Acinetobacter baumannii nuoN (NADH-quinone oxidoreductase subunit N)

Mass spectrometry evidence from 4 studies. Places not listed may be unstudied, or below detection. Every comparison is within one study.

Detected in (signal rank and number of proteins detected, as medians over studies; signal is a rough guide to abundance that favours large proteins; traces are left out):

  cultured cells — #990 of 2300 (1 study)

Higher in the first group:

  lyophilized vs flash-frozen cell pellets before bead-beating [cultured Acinetobacter baumannii multi-drug resistant environmental strain AB472 cells grown in LB broth]: quantified only in Lyophilized (n=5)

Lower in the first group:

  xanthocillin X-resistant mutants vs wild type [Acinetobacter baumannii ATCC 19606 cells]: 2× (n=4)
  surA skp degP triple knockout vs wild type [whole-cell lysates of Acinetobacter baumannii AB5075 grown in LB]: quantified only in wild type (n=3)

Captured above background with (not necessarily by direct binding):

  1x MIC photoaffinity probe with UV vs DMSO control without probe [Acinetobacter baumannii ATCC 17978 cultures, streptavidin pull-downs after photoaffinity labelling]: quantified only in 1x probe (n=4)
  1x MIC photoaffinity probe with UV vs the same probe without UV [Acinetobacter baumannii ATCC 17978 cultures, streptavidin pull-downs after photoaffinity labelling]: quantified only in 1x probe (n=4)